# rbsK – Ribokinase in Escherichia coli

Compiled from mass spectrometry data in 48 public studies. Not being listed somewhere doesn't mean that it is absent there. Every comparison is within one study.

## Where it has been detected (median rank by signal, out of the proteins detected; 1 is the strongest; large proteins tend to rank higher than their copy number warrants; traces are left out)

• cultured cells (Escherichia coli with Escherichia virus T7) [#570 of 2700 (1 study)]
• cultured cells [#860 of 1900 (42 studies, middle half 560 to 1000)]
• biofilm [#1000 of 2100 (2 studies, 990 to 1000)]
• cultured cells (Escherichia coli with Escherichia phage hildybeyeler) [#1300 of 2400 (1 study)]

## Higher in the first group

• OOPS interphase (protein-RNA adducts) from UV-cross-linked Escherichia coli K-12 DH5α cells grown in M9LB medium | early stationary phase vs exponential phase | 1.4× (n=3)
• Escherichia coli K-12 MG1655 cells grown in Gutnick minimal medium and nitrogen-starved for 24 h | hfq deletion vs wild type | 1.3× (n=3)
• Escherichia coli K-12 MG1655 cultures | 5x rnpA49 amplification vs rnpA49 parent, both at 30 C | 1.7× (n=2)
• engineered formatotrophic Escherichia coli K4 strains | evolved K4Me1 vs K4e parental strain | 3.6× (n=3)
• engineered formatotrophic Escherichia coli K4 strains | evolved K4Me2 vs K4e parental strain | 3× (n=3)

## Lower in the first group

• Escherichia coli W3110 Δrha cells carrying a rhamnose-inducible expression vector, grown in LB | periplasmic hGH production (DsbA signal peptide) vs empty vector | 5.4× (n=3)
• Escherichia coli W3110 Δrha cells carrying a rhamnose-inducible expression vector, grown in LB | periplasmic hGH production (Hbp signal peptide) vs empty vector | 3.9× (n=3)
• Escherichia coli W3110 Δrha cells carrying a rhamnose-inducible expression vector, grown in LB | periplasmic hGH production (OmpA signal peptide) vs empty vector | 3.3× (n=3)
• Escherichia coli W3110 Δrha cells carrying a rhamnose-inducible expression vector, grown in LB | periplasmic hGH production (PhoA signal peptide) vs empty vector | 3.2× (n=3)
• Escherichia coli K-12 MG1655 cells grown in Gutnick minimal medium and nitrogen-starved for 24 h | sdsR deletion vs wild type | 1.6× (n=3)
• Escherichia coli ATCC 25922 grown to early stationary phase in Mueller-Hinton broth | nitroxoline-resistant mutant M1 vs wild type | 1.5× (n=4)
• Escherichia coli K-12 MG1655 cultures | lon E240K suppressor vs rnpA49 parent, both at 40 C | 1.5× (n=2)
• Escherichia coli ATCC 25922 cultures in LB medium | recA deletion vs wild type, both treated with ciprofloxacin | 1.6× (n=6)
• Escherichia coli clinical isolate FI10 cultures in LB medium | recA deletion vs wild type, both treated with ciprofloxacin | 1.6× (n=6)
• Escherichia coli BW25113 cells grown in Mueller Hinton broth, exponential phase | tolC ybjP double deletion vs wild type, exponential phase | 4.3× (n=3)
• Escherichia coli BW25113 cells grown in Mueller Hinton broth, stationary phase | tolC ybjP double deletion vs wild type, stationary phase | 5.8× (n=3)